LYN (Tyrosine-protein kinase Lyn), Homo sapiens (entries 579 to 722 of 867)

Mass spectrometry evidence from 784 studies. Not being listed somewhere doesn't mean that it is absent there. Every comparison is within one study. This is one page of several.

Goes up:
- dBET6-resistant vs parental — human A1847 ovarian cancer cells — 1.6× (n=4)
- thalidomide-degrader-resistant vs parental — human A1847 ovarian cancer cells — 1.5× (n=4)
- doxycycline-induced EWSR1-FLI1 knockdown vs untreated — human A673 Ewing sarcoma cells with doxycycline-inducible EWSR1-FLI1 shRNA — 1.5× (n=3)
- nsp15 H235A EndoU mutant vs wild-type SARS-CoV-2 (72 h) — human stem cell-derived lung alveolar type II epithelial cells — 1.6× (n=3)
- nsp15 K290A EndoU mutant vs wild-type SARS-CoV-2 (72 h) — human stem cell-derived lung alveolar type II epithelial cells — 2.1× (n=3)
- TGS1 knockdown vs control shRNA — human acute myeloid leukaemia cells — 1.9× (n=3)
- term vs second trimester gestation — extracellular vesicles isolated from human amniotic fluid — 3.2× (n=6)
- Crohn's disease affected area vs control — ascending colon biopsies from pediatric patients — 2.3× (n=32)
- Crohn's disease affected area vs non-affected area — ascending colon biopsies from pediatric patients — 3.1× (n=32)
- colon tumour vs non-tumour mucosa — extracellular vesicles isolated from the interstitium of human colon tissue — 1.5× (n=10)
- inflamed Crohn's disease vs non-IBD control — colon mucosa from surgical resections of humans — 2.1× (n=8)
- 120 days of differentiation vs undifferentiated stem cells — human neocortex-derived neuroepithelial stem cell cultures — 2.4× (n=2)
- embryoid body differentiation vs undifferentiated stem cells — embryoid bodies differentiated from human HS980 embryonic stem cells vs human HS980 embryonic stem cells — 1.4× (n=3)
- MG132 vs DMSO in cysteine-free medium — human HEK293T cells — 2.9× (n=4)
- MLN4924 vs DMSO in cysteine-free medium — human HEK293T cells — 2.5× (n=4)
- LYSET knockout vs wild type — lysosomes purified from human HEK293T cells — 2.3× (n=3)
- HCMV infection (48 h) vs mock, in wild-type cells — human HFF-1 foreskin fibroblasts — 1.7× (n=4)
- HCMV infection (72 h) vs mock, in wild-type cells — human HFF-1 foreskin fibroblasts — 1.7× (n=4)
- MG132 (from 2 h after infection) vs no MG132, in vaccinia virus infection at 12 h — human HFFF-TERT fibroblasts — 1.6× (n=3)
- venetoclax-azacitidine resistant subline vs parental — human HL-60 acute myeloid leukemia cells — 1.7× (n=4)
- iPSC 201B7 vs parental dermal fibroblasts — human induced pluripotent stem cells 201B7 vs human dermal fibroblasts HDF1388 in culture — 1.9× (n=3)
- aneurysm tissue without thrombus vs control aorta — infrarenal abdominal aorta tissue from human adults — 4.4× (n=5)
- Crohn's disease vs healthy control — intestinal biopsies (ileum or colon) from newly diagnosed, treatment-naive patients and healthy controls — 2.3× (n=67)
- TNFα and IL-1β stimulation (14 days) vs unstimulated — small extracellular vesicles from the supernatant of human iPSC-derived astrocytes — 3.5× (n=5)
- IFNγ plus LPS (48 h) vs untreated — macrophages differentiated from human induced pluripotent stem cells — 3.2× (n=3)
- IFNγ plus LPS vs IL-4 (48 h) — macrophages differentiated from human induced pluripotent stem cells — 3.6× (n=3)
- MYLIP knockdown vs non-targeting control — lysosomes isolated by Lyso-IP from human K562 CRISPRi cells (total lysosomal extract) — 1.4× (n=3)
- lymphocyte-rich hepatocellular carcinoma vs adjacent normal tissue — formalin-fixed paraffin-embedded liver tissue from patients with hepatocellular carcinoma — 1.6× (n=13)
- hepatocellular carcinoma tumor vs adjacent non-tumorous liver — immune cell-depleted cell pellets (tumor, hepatocyte and stromal cells) from liver tissue of patients with hepatocellular carcinoma — 1.7× (n=29)
- severe alcohol-related hepatitis vs healthy liver — RIPA-soluble protein fraction of human liver tissue — 1.6× (n=11)
- palbociclib (7 days) vs DMSO, in serum-containing medium — human MDA-MB-231 breast cancer cells — 1.3× (n=2)
- CPYPP (10 µM, 24 h) vs untreated — human MDA-MB-435 cells — 2.5× (n=2)
- day 8 vs day 0 of neuronal induction, 3D culture — human ReNcell neural stem cells differentiated into neurons — 1.3× (n=2)
- day 18 vs day 0 of neuronal induction, 3D culture — human ReNcell neural stem cells differentiated into neurons — 1.4× (n=2)
- enlarged cells vs contact-inhibited cells, both in palbociclib for 6 days — human RPE1 cells arrested in G1 with palbociclib — 1.4× (n=3)
- 2 days after wounding vs 1 day after wounding — full-thickness skin biopsies from leg wounds of healthy older adults — 1.9× (n=14)
- 7 days after wounding vs 1 day after wounding — full-thickness skin biopsies from leg wounds of healthy older adults — 1.8× (n=14)
- CDS2 knockout vs control sgRNA — human SK-MEL-2 melanoma cells — 1.6× (n=4)
- periprosthetic joint infection vs non-infectious arthroplasty failure — sonicate fluid from arthroplasty components removed at revision surgery from people — 3.4× (n=24)
- SW620 vs SW480 cells — human SW620 colorectal adenocarcinoma cells vs human SW480 colorectal adenocarcinoma cells — 1.6× (n=3)
- LPS (100 ng/ml, 24 h) vs untreated — human THP-1 monocytic cells — 2.3× (n=3)
- LPS (100 ng/ml, 8 h) vs unstimulated — PMA-differentiated human THP-1 cells expressing dCas9-KRAB (CRISPRi) — 1.7× (n=6)
- LPS + IFNγ (48 h) vs PBS control — PMA-differentiated human THP-1 macrophages — 3.2× (n=4)
- U266 EVs vs MM.1s EVs — extracellular vesicles from human U266 multiple myeloma cells vs extracellular vesicles from human MM.1s multiple myeloma cells — 4× (n=3)
- DON vs untreated — human U937 promonocytic cells — 1.3× (n=3)
- DON plus prostratin vs untreated — human U937 promonocytic cells — 1.3× (n=3)
- laminar shear stress vs static — human umbilical vein endothelial cells (HUVEC) cultured under flow or static conditions — 1.9× (n=4)
- laminar vs oscillatory shear stress — human umbilical vein endothelial cells (HUVEC) cultured under flow or static conditions — 1.5× (n=4)
- reconditioning with whole blood vs decellularized — tissue-engineered human veins — 1.9× (n=15)

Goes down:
- adrenocortical tumour vs normal adrenal tissue — adrenal gland tissue from children — 1.9× (n=32)
- EBV infection (2 days) vs uninfected — primary B cells isolated from human peripheral blood and cultured — 1.4× (n=3)
- EBV infection (4 days) vs uninfected — primary B cells isolated from human peripheral blood and cultured — 2.3× (n=3)
- EBV infection (7 days) vs uninfected — primary B cells isolated from human peripheral blood and cultured — 2.9× (n=3)
- EBV infection (14 days) vs uninfected — primary B cells isolated from human peripheral blood and cultured — 3.3× (n=3)
- EBV infection (28 days) vs uninfected — primary B cells isolated from human peripheral blood and cultured — 3.8× (n=3)
- STBD1 siRNA knockdown vs control siRNA — human clear cell renal cell carcinoma (ccRCC) cell line cells — 1.6× (n=3)
- 96 h after BCR stimulation vs before stimulation — primary chronic lymphocytic leukemia B cells from peripheral blood of patients, cultured ex vivo — 2× (n=6)
- cortical organoids (IDMA medium) vs undifferentiated iPSCs — 10-week cortical organoids differentiated from human induced pluripotent stem cells vs human induced pluripotent stem cells (UCLiOO017-A-1 line) — 2.1× (n=3)
- cortical organoids (BrainPhys medium) vs undifferentiated iPSCs — 10-week cortical organoids differentiated from human induced pluripotent stem cells vs human induced pluripotent stem cells (UCLiOO017-A-1 line) — 2.9× (n=3)
- FBL knockdown vs scrambled control, 96 h — cultured human cells — 1.3× (n=3)
- embryoid bodies vs iPSCs — embryoid bodies differentiated from human hi12 iPSCs vs human hi12 induced pluripotent stem cells — 1.6× (n=3)
- late basophilic stage vs proerythroblast/early basophilic stage — FACS-sorted erythroid cells from in vitro differentiation of human CD34+ hematopoietic stem and progenitor cells — 1.6× (n=4)
- STIL vs FOXJ1-negative epithelium — laser-microdissected epithelial cells from human fallopian tube lesions and high-grade serous carcinoma — 1.7× (n=8)
- gefitinib-resistant HCC827/GR vs parental HCC827 — human HCC827 lung adenocarcinoma cells — 1.7× (n=3)
- MARCHF6 knockout vs non-targeting control — human HEK293T cells — 1.5× (n=3)
- 14 days on 2D polystyrene vs day 0 — CD34-positive hematopoietic stem cells from mobilized peripheral blood of healthy donors, expanded in vitro — 1.6× (n=4)
- vaccinia virus 18 h vs 18 h mock — human HFFF-TERT fibroblasts — 1.4× (n=3)
- PSTK knockout vs wild type — human HT-1080 cells — 1.7× (n=5)
- replicative senescent vs proliferative — NP-40-insoluble fraction of human IMR90 lung fibroblasts — quantified only in Proliferative (n=4)
- replicative senescent vs proliferative, both ATP-supplemented — NP-40-insoluble fraction of human IMR90 lung fibroblasts — quantified only in Proliferative ATP (n=4)
- replicative senescent vs proliferative — NP-40-soluble fraction of human IMR90 lung fibroblasts — quantified only in Proliferative (n=4)
- replicative senescent vs proliferative, both ATP-supplemented — NP-40-soluble fraction of human IMR90 lung fibroblasts — quantified only in Proliferative ATP (n=4)
- replicative senescent vs proliferative — total lysate of human IMR90 lung fibroblasts — quantified only in Proliferative (n=4)
- DMAG-17 (3 days) vs untreated — proliferative early-passage human IMR90 lung fibroblasts — 2.2× (n=3)
- replicative senescence vs proliferative cells — human IMR90 lung fibroblasts — 4.2× (n=4)
- replicative senescence vs proliferative — human IMR90 lung fibroblasts — 2.4× (n=4)
- replicative senescence vs proliferative, both treated with 8 uM Bortezomib for 4 h — human IMR90 lung fibroblasts — 3.7× (n=4)
- induced hepatocytes vs iPSCs, both control — induced hepatocytes differentiated from human iPSCs in culture vs human induced pluripotent stem cells — 1.6× (n=5)
- Ngn2-induced neurons (18 days) vs hiPSCs — human hiPSC-derived Ngn2-induced neurons vs human hiPSCs — 13× (n=2)
- day 1 vs day 0 of neuronal differentiation — H9 human embryonic stem cells differentiating into induced neurons by NGN2 induction — 1.8× (n=2)
- day 2 vs day 0 of neuronal differentiation — H9 human embryonic stem cells differentiating into induced neurons by NGN2 induction — 1.9× (n=2)
- day 4 vs day 0 of neuronal differentiation — H9 human embryonic stem cells differentiating into induced neurons by NGN2 induction — 1.8× (n=2)
- day 6 vs day 0 of neuronal differentiation — H9 human embryonic stem cells differentiating into induced neurons by NGN2 induction — 2.3× (n=2); this study has 4 more such comparisons
- day 7 of neuronal induction vs undifferentiated iPSCs — human iPSC-derived cells carrying doxycycline-inducible NGN2, cultured feeder-free — 5.8× (n=3)
- day 14 of neuronal induction vs undifferentiated iPSCs — human iPSC-derived cells carrying doxycycline-inducible NGN2, cultured feeder-free — 5.9× (n=3)
- iPSC-derived endothelial cells (day 21) vs undifferentiated iPSCs — human iPSC-derived endothelial cells vs human induced pluripotent stem cells — 2.7× (n=3)
- passage 0 vs day 17 of differentiation — human induced pluripotent stem cells differentiated into keratinocytes in culture — 2.1× (n=5)
- day 10 of neuronal differentiation vs undifferentiated iPSCs — human KOLF2.1J iPSCs differentiated into neurons in culture — 3.3× (n=5)
- day 1 vs day 0 of doxycycline-induced NGN3 differentiation — human NGN3-inducible iPSC-derived neurons (NGN3m line) differentiated in culture — 1.9× (n=3)
- day 3 vs day 0 of doxycycline-induced NGN3 differentiation — human NGN3-inducible iPSC-derived neurons (NGN3m line) differentiated in culture — 1.7× (n=3)
- day 5 vs day 0 of doxycycline-induced NGN3 differentiation — human NGN3-inducible iPSC-derived neurons (NGN3m line) differentiated in culture — 1.8× (n=3)
- day 4 of differentiation vs day 0 iPSCs — human Ff-I01 iPSCs differentiated into hepatocyte-like cells in 2D culture — 2.4× (n=2)
- day 7 of differentiation vs day 0 iPSCs — human Ff-I01 iPSCs differentiated into hepatocyte-like cells in 2D culture — 2.2× (n=3)
- day 9 of differentiation vs day 0 iPSCs — human Ff-I01 iPSCs differentiated into hepatocyte-like cells in 2D culture — 2.2× (n=3)
- day 11 of differentiation vs day 0 iPSCs — human Ff-I01 iPSCs differentiated into hepatocyte-like cells in 2D culture — 2.6× (n=3)
- day 13 of differentiation vs day 0 iPSCs — human Ff-I01 iPSCs differentiated into hepatocyte-like cells in 2D culture — 2.1× (n=3)
- erdafitinib-resistant vs parental — human JMSU1 bladder cancer cells — 2.3× (n=3)
- chronic BRAF-inhibitor resistant vs parental, both DMSO-treated — human K029A melanoma cells — 1.4× (n=3)
- PMA vs untreated, in SNORD127-inactivated cells — human K562 cells with SNORD127 gene inactivated — 2× (n=3)
- PMA vs untreated, in SNORD98-inactivated cells — human K562 cells with SNORD98 gene inactivated — 1.7× (n=4)
- CDS2 knockout vs control sgRNA — human K562 leukemia cells — 1.5× (n=4)
- imatinib-resistant ImR vs parental K562, both drug-free — human K562 chronic myeloid leukemia cells and their imatinib-resistant derivative ImR — 2× (n=4)
- CL1-5 cell line vs CL1-0 cell line — membrane proteins from human lung adenocarcinoma cell lines — 5.5× (n=3)
- M2 macrophages vs monocytes — monocyte-derived myeloid cells from healthy human blood donors vs monocytes from healthy human blood donors — 1.9× (n=3)
- co-culture with neural progenitor cells vs spheroids alone — human MCF-7 breast cancer cells FACS-sorted from 3D spheroids — 2.3× (n=4)
- TR-57 (150 nM, 48 h) vs DMSO vehicle — human MDA-MB-231 triple-negative breast cancer cells — 1.6× (n=11)
- 100 nM crenolanib vs DMSO control — extracellular vesicles secreted by human MOLM-14 acute myeloid leukemia cells — 1.9× (n=3)
- 10 nM crenolanib plus 50 nM HPI-1 vs DMSO control — extracellular vesicles secreted by human MOLM-14 acute myeloid leukemia cells — 1.7× (n=3)
- interleukin-4 (M2a polarisation) vs M-CSF-only control — surface proteins of human monocyte-derived macrophages differentiated in culture from CD14+ blood monocytes — 1.8× (n=2)
- day 8 vs day 0 of neuronal induction, 2D culture — human ReNcell neural stem cells differentiated into neurons — 1.5× (n=2)
- day 18 vs day 0 of neuronal induction, 2D culture — human ReNcell neural stem cells differentiated into neurons — 1.7× (n=2)
- 50 nM IMP1088 for 18 h vs DMSO — membrane protein fraction (Triton X-114 detergent phase) of human SHEP21N neuroblastoma cells — 2.6× (n=3)
- differentiated vs undifferentiated, wild type — human SH-SY5Y neuroblastoma cells — 4.8× (n=3)
- heterozygous USP7 knockout vs wild type, undifferentiated — human SH-SY5Y neuroblastoma cells — 2.6× (n=3)
- retinoic acid then retinoic acid plus TPA in 10% FBS for 6 days vs undifferentiated — human SH-SY5Y neuroblastoma cells — 1.8× (n=3)
- retinoic acid then retinoic acid plus TPA in 3% FBS for 6 days vs undifferentiated — human SH-SY5Y neuroblastoma cells — 2.1× (n=3)
- ELX/TEZ/IVA treatment vs baseline before treatment — sputum of people with cystic fibrosis — 1.6× (n=23)
- 4 days vs 0 min of differentiation — human pluripotent stem cells differentiating into cerebral organoids — 1.8× (n=4)
- 8 days vs 0 min of differentiation — human pluripotent stem cells differentiating into cerebral organoids — 2× (n=4)
- BAP1 overexpression vs control — trophoblast organoids derived from human trophoblast stem cells — 1.5× (n=3)
- temozolomide for 6 days vs untreated — human U251 glioblastoma cells under continuous temozolomide treatment — 1.5× (n=5)
- aging vs control — human WI-38 fibroblast cells — 2.4×

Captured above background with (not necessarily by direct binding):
- wild-type KRAS PhastID pull-down vs no-bait control — PhastID proximity-labeling streptavidin pull-downs from human A549 cells — quantified only in KRAS WT bait (n=3)
- KRAS G12C PhastID pull-down vs no-bait control — PhastID proximity-labeling streptavidin pull-downs from human A549 cells — quantified only in KRAS G12C bait (n=3)
- KRAS G12D PhastID pull-down vs no-bait control — PhastID proximity-labeling streptavidin pull-downs from human A549 cells — quantified only in KRAS G12D bait (n=3)
- KRAS G12V PhastID pull-down vs no-bait control — PhastID proximity-labeling streptavidin pull-downs from human A549 cells — quantified only in KRAS G12V bait (n=3)
- CD9-TurboID vs cytosolic TurboID, 240 min biotin — streptavidin pull-downs of biotinylated proteins from CD9-knockout human A549 lung epithelial cells — quantified only in CD9 uninfected 240 min (n=3)
- nanoparticle set A enrichment vs no nanoparticles — human cerebrospinal fluid peptides in the flow-through of mixed-mode anion exchange glycopeptide enrichment — quantified only in Nanoparticle A (n=2)
- nanoparticle set B enrichment vs no nanoparticles — human cerebrospinal fluid peptides in the flow-through of mixed-mode anion exchange glycopeptide enrichment — quantified only in Nanoparticle B (n=2)
- biotin vs no biotin in MyrPalm-BirA* cells — streptavidin pull-downs from human cells expressing MyrPalm-BirA* — quantified only in MyrPalm plus biotin (n=4)
- MyrPalm-BirA* with biotin vs non-targeted BirA* — streptavidin pull-downs from human cells expressing MyrPalm-BirA* vs streptavidin pull-downs from human cells expressing BirA* — quantified only in MyrPalm plus biotin (n=3)
- biotin vs no biotin in MyrPalm-BirA* cells — streptavidin pull-downs from sucrose-gradient fractions of human cells expressing MyrPalm-BirA* — quantified only in MyrPalm plus biotin (n=3)
- MyrPalm-BirA* with biotin vs non-targeted BirA* — streptavidin pull-downs from sucrose-gradient fractions of human cells expressing MyrPalm-BirA* vs streptavidin pull-downs from sucrose-gradient fractions of human cells expressing BirA* — quantified only in MyrPalm plus biotin (n=2)
- 2E7 antibody pull-down vs control IgG pull-down, both with in situ crosslinking — antibody pull-downs from live cultured human cells — quantified only in 2E7 crosslinked (n=2)
- IQGAP3 promoter region 1 DNA pull-down vs control pull-down — biotinylated DNA pull-downs from nuclear extracts of human glioblastoma stem cells — quantified only in promoter region 1 (n=2)
- IQGAP3 promoter region 2 DNA pull-down vs control pull-down — biotinylated DNA pull-downs from nuclear extracts of human glioblastoma stem cells — quantified only in promoter region 2 (n=2)
- Kir2.1 wild-type BioID vs transmembrane control BioID — BirA*-FLAG bait BioID streptavidin pull-downs from human Flp-In T-REx 293 cells — quantified only in Kir2.1 WT (n=3)
- APEX2-CFTR WT pull-down vs non-transfected cells — streptavidin pull-downs of biotinylated proteins from human HEK293 cells — 3.8× (n=3)
- LYN-miniTurbo pull-down vs GFP-miniTurbo, both DMSO — streptavidin pull-downs of miniTurbo proximity labelling in human Flp-In T-REx 293 cells — 49× (n=3)
- organic solvent extraction of cross-linked nucleic acid-protein complexes vs total cell lysate — human 293T cells — 3.6× (n=3)
- YnPal probe vs palmitic acid control — NeutrAvidin pull-downs of clicked lipid-probe-labelled proteins from human HEK293T cells — quantified only in YnPal wild type (n=2)
- XO44 probe pull-down vs no-probe control — XO44 probe pull-downs from human HEK293T cells — quantified only in Probe only (n=2)
- with hydroxylamine vs without hydroxylamine — acyl-biotin exchange pull-downs from human HEK293T cells — 36× (n=2)
- alk-16 labelling vs DMSO, both hydroxylamine eluted — click chemistry streptavidin pull-downs (hydroxylamine eluted) from human HEK293T cells — quantified only in alk-16 (n=3)